**pccb Propionyl-CoA carboxylase beta chain, mitochondrial in Danio rerio [B0V0X1]**

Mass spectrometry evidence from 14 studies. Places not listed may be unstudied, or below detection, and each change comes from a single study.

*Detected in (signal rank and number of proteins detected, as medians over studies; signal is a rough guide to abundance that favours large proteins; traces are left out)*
* ventricle  rank 120 of 5000 (1 study)
* atrium  rank 150 of 5300 (1 study)
* heart  rank 130 of 1200 (1 study)
* PAC2 cells  rank 340 of 6400 (1 study)
* heart ventricle  rank 110 of 440 (1 study)
* heart atrium  rank 170 of 830 (1 study)
* liver  rank 480 of 5200 (1 study)
* embryo  rank 450 of 2700 (2 studies, 270 to 620)
* sperm  rank 600 of 4700 (1 study)
* endothelial cells  rank 780 of 2000 (1 study)
* larval trunk  rank 1400 of 5700 (1 study)
* larva  rank 850 of 1300 (1 study)
* eye  rank 1500 of 2700 (1 study)

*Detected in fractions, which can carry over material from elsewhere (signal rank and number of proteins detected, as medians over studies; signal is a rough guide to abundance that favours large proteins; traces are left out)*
* skeletal muscle, mitochondria  rank 180 of 1100 (1 study)
* retina photoreceptors, outer segments  rank 300 of 1000 (1 study)